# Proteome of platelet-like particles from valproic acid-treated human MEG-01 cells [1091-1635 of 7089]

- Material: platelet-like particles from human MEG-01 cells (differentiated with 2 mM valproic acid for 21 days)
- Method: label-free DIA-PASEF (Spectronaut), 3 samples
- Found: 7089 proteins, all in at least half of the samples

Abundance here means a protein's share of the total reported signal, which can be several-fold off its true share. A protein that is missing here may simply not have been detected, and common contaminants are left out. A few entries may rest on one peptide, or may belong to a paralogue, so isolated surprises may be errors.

Gene name	Name	Share (ppm)
NAA15	N-alpha-acetyltransferase 15, NatA auxiliary subunit	170
ANKFY1	Rabankyrin-5	170
PDHX	Pyruvate dehydrogenase protein X component, mitochondrial	170
ACSL1	Long-chain-fatty-acid--CoA ligase 1	170
AAK1	AP2-associated protein kinase 1	170
NUDT5	ADP-sugar pyrophosphatase	170
HACD3	Very-long-chain (3R)-3-hydroxyacyl-CoA dehydratase 3	170
ELP6	Elongator complex protein 6	170
CTNNA1	Catenin alpha-1	170
MPP1	55 kDa erythrocyte membrane protein	170
PSMD8	26S proteasome non-ATPase regulatory subunit 8	170
SH3GLB1	Endophilin-B1	170
TMEM33	Transmembrane protein 33	170
HNRNPUL1	Heterogeneous nuclear ribonucleoprotein U-like protein 1	170
PTBP2	Polypyrimidine tract-binding protein 2	170
MT-ND4	NADH-ubiquinone oxidoreductase chain 4	170
PSMD5	26S proteasome non-ATPase regulatory subunit 5	170
PKN1	Serine/threonine-protein kinase N1	170
RAB2A	Ras-related protein Rab-2A	170
AHSA1	Activator of 90 kDa heat shock protein ATPase homolog 1	170
BCAP31	B-cell receptor-associated protein 31	170
SUCLG1	Succinate--CoA ligase [ADP/GDP-forming] subunit alpha, mitochondrial	170
GNA11	Guanine nucleotide-binding protein subunit alpha-11	170
SEC23A	Protein transport protein Sec23A	160
SLC25A22	Mitochondrial glutamate carrier 1	160
SEC11A	Signal peptidase complex catalytic subunit SEC11A	160
EPB41	Protein 4.1	160
ACSM3	Acyl-coenzyme A synthetase ACSM3, mitochondrial	160
CD9	CD9 antigen	160
TMED5	Transmembrane emp24 domain-containing protein 5	160
MTX2	Metaxin-2	160
DDAH2	Putative hydrolase DDAH2	160
PPP1CB	Serine/threonine-protein phosphatase PP1-beta catalytic subunit	160
TAPBP	Tapasin	160
NDUFA5	NADH dehydrogenase [ubiquinone] 1 alpha subcomplex subunit 5	160
TMEM126A	Transmembrane protein 126A	160
SEC61A1	Protein transport protein Sec61 subunit alpha isoform 1	160
RAF1	RAF proto-oncogene serine/threonine-protein kinase	160
NARS2	Asparaginyl-tRNA synthetase	160
HPSE	Heparanase	160
ITGA2	Integrin alpha-2	160
SGTA	Small glutamine-rich tetratricopeptide repeat-containing protein alpha	160
TDRD12	Putative ATP-dependent RNA helicase TDRD12	160
UBE2K	Ubiquitin-conjugating enzyme E2 K	160
ISOC1	Isochorismatase domain-containing protein 1	160
PPP6C	Serine/threonine-protein phosphatase 6 catalytic subunit	160
HMGB2	High mobility group protein B2	160
METAP2	Methionine aminopeptidase 2	160
COX7C	Cytochrome c oxidase subunit 7C, mitochondrial	160
SLC25A10	Mitochondrial dicarboxylate carrier	160
CDK1	Cyclin-dependent kinase 1	160
MYO1C	Unconventional myosin-Ic	160
PPME1	Protein phosphatase methylesterase 1	160
RPL35A	Large ribosomal subunit protein eL33	160
H2AC21	Histone H2A type 2-B	160
IGF2R	Cation-independent mannose-6-phosphate receptor	160
DUT	Deoxyuridine 5'-triphosphate nucleotidohydrolase, mitochondrial	160
AP2B1	AP-2 complex subunit beta	160
FAF2	FAS-associated factor 2	160
SPARC	SPARC	160
NAP1L1	Nucleosome assembly protein 1-like 1	160
TRMT1	tRNA (guanine(26)-N(2))-dimethyltransferase	160
NDUFB9	NADH dehydrogenase [ubiquinone] 1 beta subcomplex subunit 9	160
ELAC2	Zinc phosphodiesterase ELAC protein 2	160
CD40	Tumor necrosis factor receptor superfamily member 5	160
TBCB	Tubulin-folding cofactor B	160
RAB6B	Ras-related protein Rab-6B	160
SRPRB	Signal recognition particle receptor subunit beta	160
RTN1	Reticulon-1	160
XIRP2	Xin actin-binding repeat-containing protein 2	160
ADK	Adenosine kinase	160
PTPA	Serine/threonine-protein phosphatase 2A activator	160
LPCAT3	Lysophospholipid acyltransferase 5	160
FKBP2	Peptidyl-prolyl cis-trans isomerase FKBP2	160
GSTK1	Glutathione S-transferase kappa 1	160
PTBP3	Polypyrimidine tract-binding protein 3	160
ARR3	Arrestin-C	160
SCARB2	Lysosome membrane protein 2	160
COPS2	COP9 signalosome complex subunit 2	160
U2AF1	Splicing factor U2AF 35 kDa subunit	160
QDPR	Dihydropteridine reductase	150
RPS6KA3	Ribosomal protein S6 kinase alpha-3	150
SUGT1	Protein SGT1 homolog	150
SEC24C	Protein transport protein Sec24C	150
NAPG	Gamma-soluble NSF attachment protein	150
COPG1	Coatomer subunit gamma-1	150
TM9SF2	Transmembrane 9 superfamily member 2	150
ATP6V1H	V-type proton ATPase subunit H	150
RAB8A	Ras-related protein Rab-8A	150
TNPO1	Transportin-1	150
SRP9	Signal recognition particle 9 kDa protein	150
STING1	Stimulator of interferon genes protein	150
BCR	Breakpoint cluster region protein	150
MRPS17	Small ribosomal subunit protein uS17m	150
GFUS	GDP-L-fucose synthase	150
GNAI1	Guanine nucleotide-binding protein G(i) subunit alpha-1	150
NAGK	N-acetyl-D-glucosamine kinase	150
NCLN	BOS complex subunit NCLN	150
MRPL20	Large ribosomal subunit protein bL20m	150
UGP2	UTP--glucose-1-phosphate uridylyltransferase	150
POLDIP2	Polymerase delta-interacting protein 2	150
CTSG	Cathepsin G	150
VPS29	Vacuolar protein sorting-associated protein 29	150
ADAM10	Disintegrin and metalloproteinase domain-containing protein 10	150
CDKN2A	Tumor suppressor ARF	150
PRKAR1A	cAMP-dependent protein kinase type I-alpha regulatory subunit	150
CLPP	ATP-dependent Clp protease proteolytic subunit, mitochondrial	150
PYCR2	Pyrroline-5-carboxylate reductase 2	150
OPA1	Dynamin-like GTPase OPA1, mitochondrial	150
U2SURP	U2 snRNP-associated SURP motif-containing protein	150
TMBIM1	Protein lifeguard 3	150
FLII	Protein flightless-1 homolog	150
USP7	Ubiquitin carboxyl-terminal hydrolase 7	150
FAM98A	Protein FAM98A	150
PSMB3	Proteasome subunit beta type-3	150
PTPN11	Tyrosine-protein phosphatase non-receptor type 11	150
MAP2K2	Dual specificity mitogen-activated protein kinase kinase 2	150
SUPV3L1	ATP-dependent RNA helicase SUPV3L1, mitochondrial	150
PES1	Pescadillo homolog	150
PTDSS1	Phosphatidylserine synthase 1	150
PELP1	Proline-, glutamic acid- and leucine-rich protein 1	150
HAT1	Histone acetyltransferase type B catalytic subunit	150
SSRP1	FACT complex subunit SSRP1	150
PECAM1	Platelet endothelial cell adhesion molecule	150
TWF2	Twinfilin-2	150
PSMC5	26S proteasome regulatory subunit 8	150
GNL3	Guanine nucleotide-binding protein-like 3	150
KTN1	Kinectin	150
ANXA3	Annexin A3	150
PYGL	Glycogen phosphorylase, liver form	150
PNPLA6	Patatin-like phospholipase domain-containing protein 6	150
PROCR	Endothelial protein C receptor	150
ARHGEF2	Rho guanine nucleotide exchange factor 2	150
NDUFAF2	NADH dehydrogenase [ubiquinone] 1 alpha subcomplex assembly factor 2	150
APOH	Beta-2-glycoprotein 1	150
EIF4B	Eukaryotic translation initiation factor 4B	150
PPOX	Protoporphyrinogen oxidase	150
MRPS18B	Small ribosomal subunit protein mS40	150
COX5A	Cytochrome c oxidase subunit 5A, mitochondrial	150
PLD3	5'-3' exonuclease PLD3	150
PFDN6	Prefoldin subunit 6	150
SCRIB	Protein scribble homolog	150
NUP93	Nuclear pore complex protein Nup93	150
AKR1C3	Aldo-keto reductase family 1 member C3	150
DERL1	Derlin-1	150
BCS1L	Mitochondrial chaperone BCS1	150
PTPN6	Tyrosine-protein phosphatase non-receptor type 6	150
HLA-B	HLA class I histocompatibility antigen, B alpha chain	150
NDUFB4	NADH dehydrogenase [ubiquinone] 1 beta subcomplex subunit 4	150
OCIAD1	OCIA domain-containing protein 1	150
HSPA4L	Heat shock 70 kDa protein 4L	150
ATP5F1E/ATP5F1EP2	ATP synthase F(1) complex subunit epsilon, mitochondrial	150
PICALM	Phosphatidylinositol-binding clathrin assembly protein	140
GPS1	COP9 signalosome complex subunit 1	140
NDUFA12	NADH dehydrogenase [ubiquinone] 1 alpha subcomplex subunit 12	140
PDPR	Pyruvate dehydrogenase phosphatase regulatory subunit, mitochondrial	140
COLGALT1	Procollagen galactosyltransferase 1	140
TOMM22	Mitochondrial import receptor subunit TOM22 homolog	140
STARD3NL	STARD3 N-terminal-like protein	140
RAB10	Ras-related protein Rab-10	140
MTHFD1L	Monofunctional C1-tetrahydrofolate synthase, mitochondrial	140
PLAUR	Urokinase plasminogen activator surface receptor	140
LUC7L2	Putative RNA-binding protein Luc7-like 2	140
DNAJB11	DnaJ homolog subfamily B member 11	140
DLG2	Disks large homolog 2	140
PFKFB2	6-phosphofructo-2-kinase/fructose-2,6-bisphosphatase 2	140
ARL6IP1	ADP-ribosylation factor-like protein 6-interacting protein 1	140
NDUFAB1	Acyl carrier protein, mitochondrial	140
FAM98B	Protein FAM98B	140
AKR1C1	Aldo-keto reductase family 1 member C1	140
PPIH	Peptidyl-prolyl cis-trans isomerase H	140
SERPING1	Plasma protease C1 inhibitor	140
PPP1R7	Protein phosphatase 1 regulatory subunit 7	140
DYNC1LI1	Cytoplasmic dynein 1 light intermediate chain 1	140
CLTB	Clathrin light chain B	140
EIF4A3	Eukaryotic initiation factor 4A-III	140
CNPY3	Protein canopy homolog 3	140
CPT2	Carnitine O-palmitoyltransferase 2, mitochondrial	140
COASY	Bifunctional coenzyme A synthase	140
DDX1	ATP-dependent RNA helicase DDX1	140
DUSP4	Dual specificity protein phosphatase 4	140
PURB	Transcriptional regulator protein Pur-beta	140
NSUN5	28S rRNA (cytosine-C(5))-methyltransferase	140
PUS1	Pseudouridylate synthase 1 homolog	140
LCP2	Lymphocyte cytosolic protein 2	140
MAP4	Microtubule-associated protein 4	140
SERPINA7	Thyroxine-binding globulin	140
NOP2	28S rRNA (cytosine(4447)-C(5))-methyltransferase	140
VCY	Testis-specific basic protein Y 1	140
STT3B	Dolichyl-diphosphooligosaccharide--protein glycosyltransferase subunit STT3B	140
NPM3	Nucleoplasmin-3	140
ATP2A1	Sarcoplasmic/endoplasmic reticulum calcium ATPase 1	140
OSBPL9	Oxysterol-binding protein-related protein 9	140
MTCL2	Microtubule cross-linking factor 2	140
ARPC1A	Actin-related protein 2/3 complex subunit 1A	140
CDH5	Cadherin-5	140
ZC3H15	Zinc finger CCCH domain-containing protein 15	140
PI4KA	Phosphatidylinositol 4-kinase alpha	140
PTPN7	Tyrosine-protein phosphatase non-receptor type 7	140
CYFIP2	Cytoplasmic FMR1-interacting protein 2	140
TFB2M	Dimethyladenosine transferase 2, mitochondrial	140
CTNND1	Catenin delta-1	140
POLR2H	DNA-directed RNA polymerases I, II, and III subunit RPABC3	140
FABP6	Gastrotropin	140
RCC2	Protein RCC2	140
RAB21	Ras-related protein Rab-21	140
USP9X	Ubiquitin carboxyl-terminal hydrolase 9X	140
ARHGAP4	Rho GTPase-activating protein 4	140
PPA2	Inorganic pyrophosphatase 2, mitochondrial	140
EMC3	ER membrane protein complex subunit 3	140
DPM1	Dolichol-phosphate mannosyltransferase subunit 1	140
HEXA	Beta-hexosaminidase subunit alpha	140
LMNB2	Lamin-B2	140
PFAS	Phosphoribosylformylglycinamidine synthase	140
COTL1	Coactosin-like protein	140
USP5	Ubiquitin carboxyl-terminal hydrolase 5	140
ABCC4	ATP-binding cassette sub-family C member 4	140
NCKAP1	Nck-associated protein 1	140
FYN	Tyrosine-protein kinase Fyn	140
COX8A	Cytochrome c oxidase subunit 8A, mitochondrial	140
BYSL	Bystin	130
PPP3CB	Serine/threonine-protein phosphatase 2B catalytic subunit beta isoform	130
DNAJC7	DnaJ homolog subfamily C member 7	130
GMDS	GDP-mannose 4,6 dehydratase	130
HLA-DRA	HLA class II histocompatibility antigen, DR alpha chain	130
CTSH	Pro-cathepsin H	130
POR	NADPH--cytochrome P450 reductase	130
SLC25A1	Tricarboxylate transport protein, mitochondrial	130
TMEM205	Transmembrane protein 205	130
PLCB3	1-phosphatidylinositol 4,5-bisphosphate phosphodiesterase beta-3	130
RHOT1	Mitochondrial Rho GTPase 1	130
TBRG4	FAST kinase domain-containing protein 4	130
MYH14	Myosin-14	130
KIF5B	Kinesin-1 heavy chain	130
IDH3G	Isocitrate dehydrogenase [NAD] subunit gamma, mitochondrial	130
PGM2	Phosphopentomutase	130
AGK	Acylglycerol kinase, mitochondrial	130
BTF3L4	Transcription factor BTF3 homolog 4	130
ERLIN2	Erlin-2	130
CTSA	Lysosomal protective protein	130
DNAJA3	DnaJ homolog subfamily A member 3, mitochondrial	130
HINT1	Adenosine 5'-monophosphoramidase HINT1	130
OSTC	Oligosaccharyltransferase complex subunit OSTC	130
TCEA1	Transcription elongation factor A protein 1	130
RTN3	Reticulon-3	130
CLPB	Mitochondrial disaggregase	130
EFTUD2	116 kDa U5 small nuclear ribonucleoprotein component	130
POTEF	POTE ankyrin domain family member F	130
MCTS1	Malignant T-cell-amplified sequence 1	130
CLNS1A	Methylosome subunit pICln	130
GNAS	Guanine nucleotide-binding protein G(s) subunit alpha isoforms short	130
ACTL6A	Actin-like protein 6A	130
SMARCA5	SWI/SNF-related matrix-associated actin-dependent regulator of chromatin subfamily A member 5	130
MRPL37	Large ribosomal subunit protein mL37	130
TUBB3	Tubulin beta-3 chain	130
SIGLEC12	Sialic acid-binding Ig-like lectin 12	130
GCN1	Stalled ribosome sensor GCN1	130
VAV1	Proto-oncogene vav	130
CCAR2	Cell cycle and apoptosis regulator protein 2	130
CNP	2',3'-cyclic-nucleotide 3'-phosphodiesterase	130
APEH	Acylamino-acid-releasing enzyme	130
COL18A1	Collagen alpha-1(XVIII) chain	130
PSMB8	Proteasome subunit beta type-8	130
ABI1	Abl interactor 1	130
GLB1	Beta-galactosidase	130
RBM15	RNA-binding protein 15	130
MYO1B	Unconventional myosin-Ib	130
ASPH	Aspartyl/asparaginyl beta-hydroxylase	130
BAG2	BAG family molecular chaperone regulator 2	130
CSNK2B	Casein kinase II subunit beta	130
IGFBP2	Insulin-like growth factor-binding protein 2	130
NIPSNAP2	Protein NipSnap homolog 2	130
GFM1	Elongation factor G, mitochondrial	130
SEC24B	Protein transport protein Sec24B	130
PCYOX1L	Prenylcysteine oxidase 1-like	130
NRDC	Nardilysin	130
HLA-C	HLA class I histocompatibility antigen, C alpha chain	130
ICAM1	Intercellular adhesion molecule 1	130
NUDT19	Acyl-coenzyme A diphosphatase NUDT19	130
COX7B	Cytochrome c oxidase subunit 7B, mitochondrial	130
MAD2L1	Mitotic spindle assembly checkpoint protein MAD2A	130
HDLBP	Vigilin	130
ANK1	Ankyrin-1	130
SEL1L	Protein sel-1 homolog 1	130
CLIC6	Chloride intracellular channel protein 6	130
NADK2	NAD kinase 2, mitochondrial	130
HSPB1	Heat shock protein beta-1	130
IFI35	Interferon-induced 35 kDa protein	130
ADAR	Double-stranded RNA-specific adenosine deaminase	130
STAT5A	Signal transducer and activator of transcription 5A	130
HSPA13	Heat shock 70 kDa protein 13	130
EPDR1	Mammalian ependymin-related protein 1	130
TRAM1	Translocating chain-associated membrane protein 1	130
BTK	Tyrosine-protein kinase BTK	130
RFK	Riboflavin kinase	130
ACOT9	Acyl-coenzyme A thioesterase 9, mitochondrial	130
PUF60	Poly(U)-binding-splicing factor PUF60	130
COPS7B	COP9 signalosome complex subunit 7b	130
TMCO1	Calcium load-activated calcium channel	120
PRKAR2B	cAMP-dependent protein kinase type II-beta regulatory subunit	120
HPRT1	Hypoxanthine-guanine phosphoribosyltransferase	120
SPCS1	Signal peptidase complex subunit 1	120
PRKAG1	5'-AMP-activated protein kinase subunit gamma-1	120
ARL1	ADP-ribosylation factor-like protein 1	120
SRP72	Signal recognition particle subunit SRP72	120
NAXE	NAD(P)H-hydrate epimerase	120
ABHD10	Palmitoyl-protein thioesterase ABHD10, mitochondrial	120
PRKAA1	5'-AMP-activated protein kinase catalytic subunit alpha-1	120
AP2S1	AP-2 complex subunit sigma	120
SIPA1	Signal-induced proliferation-associated protein 1	120
LRRC8A	Volume-regulated anion channel subunit LRRC8A	120
MARCKSL1	MARCKS-related protein	120
SCFD1	Sec1 family domain-containing protein 1	120
TOP1	DNA topoisomerase 1	120
MTX1	Metaxin-1	120
EIF2B1	Translation initiation factor eIF2B subunit alpha	120
SKIC3	Superkiller complex protein 3	120
MT-ATP8	ATP synthase F(0) complex subunit 8	120
LYPLAL1	Lysophospholipase-like protein 1	120
EIF3D	Eukaryotic translation initiation factor 3 subunit D	120
KPNA4	Importin subunit alpha-3	120
SIL1	Nucleotide exchange factor SIL1	120
TMEM14C	Transmembrane protein 14C	120
CAPNS1	Calpain small subunit 1	120
LARP1	La-related protein 1	120
PSMD13	26S proteasome non-ATPase regulatory subunit 13	120
TXNDC17	Thioredoxin domain-containing protein 17	120
DARS2	Aspartate--tRNA ligase, mitochondrial	120
NAA10	N-alpha-acetyltransferase 10	120
BCKDK	Branched-chain alpha-ketoacid dehydrogenase kinase	120
ACSF2	Medium-chain acyl-CoA ligase ACSF2, mitochondrial	120
TPMT	Thiopurine S-methyltransferase	120
PFN2	Profilin-2	120
ACAD8	Isobutyryl-CoA dehydrogenase, mitochondrial	120
CTNNBL1	Beta-catenin-like protein 1	120
SRRT	Serrate RNA effector molecule homolog	120
CASP7	Caspase-7	120
CAD	Multifunctional protein CAD	120
MAPRE1	Microtubule-associated protein RP/EB family member 1	120
PYGB	Glycogen phosphorylase, brain form	120
EML3	Echinoderm microtubule-associated protein-like 3	120
FIS1	Mitochondrial fission 1 protein	120
SNX2	Sorting nexin-2	120
CERS6	Ceramide synthase 6	120
RAB5B	Ras-related protein Rab-5B	120
GYG1	Glycogenin-1	120
TST	Thiosulfate sulfurtransferase	120
EIF3F	Eukaryotic translation initiation factor 3 subunit F	120
RELA	Transcription factor p65	120
NDUFS5	NADH dehydrogenase [ubiquinone] iron-sulfur protein 5	120
PSAP	Prosaposin	120
SNX6	Sorting nexin-6	120
SRPK1	SRSF protein kinase 1	120
SF3A3	Splicing factor 3A subunit 3	120
PITHD1	PITH domain-containing protein 1	120
BUB3	Mitotic checkpoint protein BUB3	120
DDX18	ATP-dependent RNA helicase DDX18	120
SUCLG2	Succinate--CoA ligase [GDP-forming] subunit beta, mitochondrial	120
RUFY1	RUN and FYVE domain-containing protein 1	120
DRG2	Developmentally-regulated GTP-binding protein 2	120
ICAM2	Intercellular adhesion molecule 2	120
HSDL2	Hydroxysteroid dehydrogenase-like protein 2	120
EIF2AK2	Interferon-induced, double-stranded RNA-activated protein kinase	120
S100A6	Protein S100-A6	120
RAB3D	Ras-related protein Rab-3D	120
PREB	Guanine nucleotide-exchange factor SEC12	120
THOC3	THO complex subunit 3	120
SPNS1	Protein spinster homolog 1	120
VPS33A	Vacuolar protein sorting-associated protein 33A	120
EPS15	Epidermal growth factor receptor substrate 15	120
LMNB1	Lamin-B1	120
LCLAT1	Lysocardiolipin acyltransferase 1	120
PLAA	Phospholipase A-2-activating protein	120
DR1	Protein Dr1	120
SCAMP3	Secretory carrier-associated membrane protein 3	120
HMGN3	High mobility group nucleosome-binding domain-containing protein 3	120
MRPS34	Small ribosomal subunit protein mS34	120
MYO6	Unconventional myosin-VI	120
MYG1	MYG1 exonuclease	120
CEPT1	Choline/ethanolaminephosphotransferase 1	120
SCCPDH	Saccharopine dehydrogenase-like oxidoreductase	120
ARGLU1	Arginine and glutamate-rich protein 1	120
SRSF4	Serine/arginine-rich splicing factor 4	120
RAB1A	Ras-related protein Rab-1A	120
GCLM	Glutamate--cysteine ligase regulatory subunit	120
ATOX1	Copper transport protein ATOX1	120
RABL3	Rab-like protein 3	120
ERLIN1	Erlin-1	120
ENDOD1	Endonuclease domain-containing 1 protein	120
HIBADH	3-hydroxyisobutyrate dehydrogenase, mitochondrial	120
PML	Protein PML	120
DNAJC10	DnaJ homolog subfamily C member 10	120
TMPO	Lamina-associated polypeptide 2, isoforms beta/gamma	120
TIMM13	Mitochondrial import inner membrane translocase subunit Tim13	120
RAB18	Ras-related protein Rab-18	120
ALYREF	THO complex subunit 4	120
GLRX3	Glutaredoxin-3	120
CHLSN	Protein cholesin	120
CARS1	Cysteine--tRNA ligase, cytoplasmic	120
DDX46	Probable ATP-dependent RNA helicase DDX46	120
AGPAT1	1-acyl-sn-glycerol-3-phosphate acyltransferase alpha	120
FUBP3	Far upstream element-binding protein 3	120
APP	Amyloid-beta precursor protein	120
DBT	Lipoamide acyltransferase component of branched-chain alpha-keto acid dehydrogenase complex, mitochondrial	120
PTCD3	Small ribosomal subunit protein mS39	120
EMC6	ER membrane protein complex subunit 6	120
SRSF10	Serine/arginine-rich splicing factor 10	120
IDE	Insulin-degrading enzyme	120
COPE	Coatomer subunit epsilon	120
WASHC5	WASH complex subunit 5	120
ATAD3B	ATPase family AAA domain-containing protein 3B	120
EFL1	Elongation factor-like GTPase 1	120
UCHL3	Ubiquitin carboxyl-terminal hydrolase isozyme L3	120
RRBP1	Ribosome-binding protein 1	120
PPP1R18	Phostensin	120
CDIPT	CDP-diacylglycerol--inositol 3-phosphatidyltransferase	120
P4HA2	Prolyl 4-hydroxylase subunit alpha-2	120
ATP6V1D	V-type proton ATPase subunit D	120
GM2A	Ganglioside GM2 activator	120
CNBP	CCHC-type zinc finger nucleic acid binding protein	120
SMC3	Structural maintenance of chromosomes protein 3	120
SEC23B	Protein transport protein Sec23B	110
CCDC51	Mitochondrial potassium channel	110
CKAP5	Cytoskeleton-associated protein 5	110
PSMB2	Proteasome subunit beta type-2	110
LASP1	LIM and SH3 domain protein 1	110
EIF2S2	Eukaryotic translation initiation factor 2 subunit 2	110
NUDT21	Cleavage and polyadenylation specificity factor subunit 5	110
CTSD	Cathepsin D	110
YARS2	Tyrosine--tRNA ligase, mitochondrial	110
AARS1	Alanine--tRNA ligase, cytoplasmic	110
MRPL9	Large ribosomal subunit protein bL9m	110
HEBP1	Heme-binding protein 1	110
STXBP2	Syntaxin-binding protein 2	110
DHX30	ATP-dependent RNA helicase DHX30	110
GAPVD1	GTPase-activating protein and VPS9 domain-containing protein 1	110
PDCD5	Programmed cell death protein 5	110
DIDO1	Death-inducer obliterator 1	110
GBP2	Guanylate-binding protein 2	110
PNPO	Pyridoxine-5'-phosphate oxidase	110
PNPT1	Polyribonucleotide nucleotidyltransferase 1, mitochondrial	110
LSM4	U6 snRNA-associated Sm-like protein LSm4	110
RPA2	Replication protein A 32 kDa subunit	110
ADH5	Alcohol dehydrogenase class-3	110
DYNC1I2	Cytoplasmic dynein 1 intermediate chain 2	110
ERAP1	Endoplasmic reticulum aminopeptidase 1	110
VWA5A	von Willebrand factor A domain-containing protein 5A	110
ATP6V1C1	V-type proton ATPase subunit C 1	110
NDUFB6	NADH dehydrogenase [ubiquinone] 1 beta subcomplex subunit 6	110
ITPA	Inosine triphosphate pyrophosphatase	110
CRIP2	Cysteine-rich protein 2	110
LRPAP1	Alpha-2-macroglobulin receptor-associated protein	110
IPO5	Importin-5	110
UMPS	Uridine 5'-monophosphate synthase	110
VAMP8	Vesicle-associated membrane protein 8	110
RMND1	Required for meiotic nuclear division protein 1 homolog	110
PDK1	[Pyruvate dehydrogenase (acetyl-transferring)] kinase isozyme 1, mitochondrial	110
TRMT10C	tRNA methyltransferase 10 homolog C	110
STRAP	Serine-threonine kinase receptor-associated protein	110
LRBA	Lipopolysaccharide-responsive and beige-like anchor protein	110
ALDH3A2	Aldehyde dehydrogenase family 3 member A2	110
SPAG9	C-Jun-amino-terminal kinase-interacting protein 4	110
EFHD2	EF-hand domain-containing protein D2	110
EIF3H	Eukaryotic translation initiation factor 3 subunit H	110
LAMTOR1	Ragulator complex protein LAMTOR1	110
DCTN3	Dynactin subunit 3	110
TSR1	Pre-rRNA-processing protein TSR1 homolog	110
AK1	Adenylate kinase isoenzyme 1	110
IGF2BP2	Insulin-like growth factor 2 mRNA-binding protein 2	110
AP3D1	AP-3 complex subunit delta-1	110
RDH10	Retinol dehydrogenase 10	110
DDAH1	N(G),N(G)-dimethylarginine dimethylaminohydrolase 1	110
ESAM	Endothelial cell-selective adhesion molecule	110
SF1	Splicing factor 1	110
HLA-DRB1	HLA class II histocompatibility antigen, DRB1 beta chain	110
RPL36AL	Ribosomal protein eL42-like	110
DPYSL2	Dihydropyrimidinase-related protein 2	110
P4HA1	Prolyl 4-hydroxylase subunit alpha-1	110
PRPS1	Ribose-phosphate pyrophosphokinase 1	110
TRA2A	Transformer-2 protein homolog alpha	110
PLCH1	1-phosphatidylinositol 4,5-bisphosphate phosphodiesterase eta-1	110
EIF3G	Eukaryotic translation initiation factor 3 subunit G	110
THY1	Thy-1 membrane glycoprotein	110
KGD4	Alpha-ketoglutarate dehydrogenase component 4	110
PPFIBP1	Liprin-beta-1	110
REXO2	Oligoribonuclease, mitochondrial	110
CNOT1	CCR4-NOT transcription complex subunit 1	110
TFPI2	Tissue factor pathway inhibitor 2	110
IPO7	Importin-7	110
PLSCR1	Phospholipid scramblase 1	110
TSFM	Elongation factor Ts, mitochondrial	110
EIF2B4	Translation initiation factor eIF2B subunit delta	110
CLEC11A	C-type lectin domain family 11 member A	110
EWSR1	RNA-binding protein EWS	110
PBXIP1	Pre-B-cell leukemia transcription factor-interacting protein 1	110
CUL2	Cullin-2	110
WDR18	WD repeat-containing protein 18	110
MBNL1	Muscleblind-like protein 1	110
XPO7	Exportin-7	110
PSMA2	Proteasome subunit alpha type-2	110
ATP2B4	Plasma membrane calcium-transporting ATPase 4	110
ESYT2	Extended synaptotagmin-2	110
NAA50	N-alpha-acetyltransferase 50	110
VBP1	Prefoldin subunit 3	110
COL3A1	Collagen alpha-1(III) chain	110
MYO1D	Unconventional myosin-Id	110
GTF3C4	General transcription factor 3C polypeptide 4	110
CPSF6	Cleavage and polyadenylation specificity factor subunit 6	110
ALDH1B1	Aldehyde dehydrogenase X, mitochondrial	110
EHD2	EH domain-containing protein 2	110
SLC25A20	Mitochondrial carnitine/acylcarnitine carrier protein	110
ALG5	Dolichyl-phosphate beta-glucosyltransferase	110
PDCD6	Programmed cell death protein 6	110
RPS29	Small ribosomal subunit protein uS14	110
ARFIP1	Arfaptin-1	110
NUDCD2	NudC domain-containing protein 2	110
TIMM10	Mitochondrial import inner membrane translocase subunit Tim10	110
EIF2A	Eukaryotic translation initiation factor 2A	110
SEPTIN9	Septin-9	110
ATP6V1B1	V-type proton ATPase subunit B, kidney isoform	110
HUWE1	E3 ubiquitin-protein ligase HUWE1	110
DHRS7	Dehydrogenase/reductase SDR family member 7	110
MGST1	Microsomal glutathione S-transferase 1	100
VPS25	Vacuolar protein-sorting-associated protein 25	100
CD33	Myeloid cell surface antigen CD33	100
PTPRC	Receptor-type tyrosine-protein phosphatase C	100
AP3B1	AP-3 complex subunit beta-1	100
SNAP23	Synaptosomal-associated protein 23	100
ATP2B1	Plasma membrane calcium-transporting ATPase 1	100
NDUFB8	NADH dehydrogenase [ubiquinone] 1 beta subcomplex subunit 8, mitochondrial	100
PDK4	[Pyruvate dehydrogenase (acetyl-transferring)] kinase isozyme 4, mitochondrial	100
UBFD1	Ubiquitin domain-containing protein UBFD1	100
WASH3P	Putative WAS protein family homolog 3	100
NPC2	NPC intracellular cholesterol transporter 2	100
RALY	RNA-binding protein Raly	100
CAPN2	Calpain-2 catalytic subunit	100
CDH2	Cadherin-2	100
COX6A1	Cytochrome c oxidase subunit 6A1, mitochondrial	100
SLC16A1	Monocarboxylate transporter 1	100
TPBG	Trophoblast glycoprotein	100
FKBP8	Peptidyl-prolyl cis-trans isomerase FKBP8	100
DNM1	Dynamin-1	100
BRI3BP	BRI3-binding protein	100
PDXK	Pyridoxal kinase	100
RANBP1	Ran-specific GTPase-activating protein	100